# Torsin-1B (I79_023076) in Cricetulus griseus

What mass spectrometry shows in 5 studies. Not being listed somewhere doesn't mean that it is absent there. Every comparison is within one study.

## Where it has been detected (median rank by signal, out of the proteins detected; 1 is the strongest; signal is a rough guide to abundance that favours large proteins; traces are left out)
CHO-K1GS cells	rank 1200 of 4700 (1 study)
V79 cells	rank 950 of 2200 (1 study)
CHO-K1 cells	rank 1400 of 4400 (3 studies, 1300 to 1800)

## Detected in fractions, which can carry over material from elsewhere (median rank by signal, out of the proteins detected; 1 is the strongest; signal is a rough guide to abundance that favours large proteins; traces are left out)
CHO cells, subcellular fractions pooled	rank 760 of 4600 (1 study)